# Dirigent protein (Os08g0375400), Oryza sativa

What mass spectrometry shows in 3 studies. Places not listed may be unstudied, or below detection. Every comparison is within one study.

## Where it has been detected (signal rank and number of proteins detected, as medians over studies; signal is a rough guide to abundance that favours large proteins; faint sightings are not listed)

- shoot (Oryza sativa with Rhizoctonia solani); no. 1000 of 4300 (1 study)
- shoot; no. 1100 of 4300 (1 study)
- leaf; no. 1800 of 6800 (2 studies, 1500 to 2200)